**Lipid profile of human upper aerodigestive tract cancer cell lines**

Cell lines derived from cancers of the upper aerodigestive tract, mostly head and neck and oesophageal tumours, were taken from a large cancer cell line encyclopedia and grown untreated. Lipids were extracted with isopropanol and profiled by targeted LC-MS in positive ion mode, detecting phosphatidylcholines, sphingomyelins, lysophospholipids, glycerolipids and cholesteryl esters.

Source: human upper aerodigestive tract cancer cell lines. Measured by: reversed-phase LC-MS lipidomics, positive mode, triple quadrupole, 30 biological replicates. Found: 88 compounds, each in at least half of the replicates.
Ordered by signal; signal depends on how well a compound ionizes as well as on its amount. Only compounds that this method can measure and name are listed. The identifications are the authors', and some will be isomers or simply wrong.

| Rank | Compound | Detected in |
| --- | --- | --- |
| 1 | PC 34:1 | 30/30 |
| 2 | PC 36:2 | 30/30 |
| 3 | PC 32:1 | 30/30 |
| 4 | PC 34:2 | 30/30 |
| 5 | SM 40:1;O2 | 30/30 |
| 6 | SM 34:1;O2 | 30/30 |
| 7 | PC 36:1 | 30/30 |
| 8 | SM with a 22:1 acyl chain | 30/30 |
| 9 | PC 36:3 | 30/30 |
| 10 | PC 32:0 | 30/30 |
| 11 | SM with a 24:1 acyl chain | 30/30 |
| 12 | PC 36:4 | 30/30 |
| 13 | SM 34:2;O2 | 30/30 |
| 14 | PC 38:4 | 30/30 |
| 15 | PC 38:5 | 30/30 |
| 16 | PC 32:2 | 30/30 |
| 17 | PC 38:2 | 30/30 |
| 18 | CE 18:1 | 30/30 |
| 19 | LPC 16:0 | 30/30 |
| 20 | PC 38:6 | 29/30 |
| 21 | TG 52:2 | 30/30 |
| 22 | LPC 18:0 | 30/30 |
| 23 | SM with a 14:0 acyl chain | 30/30 |
| 24 | CE 20:4 | 30/30 |
| 25 | LPC 20:3 | 29/30 |
| 26 | PC 34:3 | 30/30 |
| 27 | TG 54:3 | 30/30 |
| 28 | TG 52:3 | 30/30 |
| 29 | CE 18:2 | 30/30 |
| 30 | LPC 20:4 | 30/30 |
| 31 | SM with a 24:0 acyl chain | 17/30 |
| 32 | LPC 18:1 | 30/30 |
| 33 | TG 50:1 | 30/30 |
| 34 | TG 50:2 | 30/30 |
| 35 | CE 22:6 | 29/30 |
| 36 | TG 54:4 | 30/30 |
| 37 | TG 52:1 | 27/30 |
| 38 | TG 54:2 | 30/30 |
| 39 | PC 34:4 | 26/30 |
| 40 | TG 56:8 | 28/30 |
| 41 | CE 16:1 | 30/30 |
| 42 | TG 54:6 | 29/30 |
| 43 | TG 56:6 | 25/30 |
| 44 | TG 56:3 | 30/30 |
| 45 | LPE 18:0 | 28/30 |
| 46 | SM with a 18:1 acyl chain | 30/30 |
| 47 | TG 48:2 | 30/30 |
| 48 | TG 56:7 | 22/30 |
| 49 | TG 50:3 | 29/30 |
| 50 | TG 54:5 | 29/30 |
| 51 | CE 16:0 | 30/30 |
| 52 | TG 52:4 | 29/30 |
| 53 | TG 48:1 | 29/30 |
| 54 | CE 20:5 | 30/30 |
| 55 | CE 20:3 | 30/30 |
| 56 | TG 56:5 | 25/30 |
| 57 | TG 54:7 | 22/30 |
| 58 | PC 40:6 | 21/30 |
| 59 | TG 56:4 | 26/30 |
| 60 | DG 34:1 | 30/30 |
| 61 | DG 36:1 | 30/30 |
| 62 | SM with a 18:0 acyl chain | 26/30 |
| 63 | TG 58:6 | 30/30 |
| 64 | LPE 22:6 | 29/30 |
| 65 | TG 58:7 | 27/30 |
| 66 | TG 52:5 | 26/30 |
| 67 | DG 34:2 | 29/30 |
| 68 | TG 48:0 | 24/30 |
| 69 | LPE 18:1 | 30/30 |
| 70 | TG 58:8 | 26/30 |
| 71 | LPC 22:6 | 29/30 |
| 72 | DG 36:2 | 28/30 |
| 73 | CE 18:3 | 29/30 |
| 74 | TG 46:2 | 18/30 |
| 75 | CE 18:0 | 27/30 |
| 76 | TG 46:1 | 21/30 |
| 77 | TG 46:0 | 17/30 |
| 78 | TG 56:2 | 22/30 |
| 79 | TG 54:1 | 20/30 |
| 80 | LPC 16:1 | 27/30 |
| 81 | TG 50:0 | 17/30 |
| 82 | TG 48:3 | 24/30 |
| 83 | LPE 16:0 | 26/30 |
| 84 | LPE 20:4 | 21/30 |
| 85 | SM with a 18:2 acyl chain | 19/30 |
| 86 | CE 14:0 | 29/30 |
| 87 | LPC 18:2 | 23/30 |
| 88 | LPC 14:0 | 23/30 |

Phosphatidylcholines dominate, led by PC 34:1 and PC 36:2, while long-chain sphingomyelins such as SM 40:1;O2 and the SM with a 22:1 acyl chain rank relatively high. Signals reflect class-specific ionization, so they are not direct measures of amount.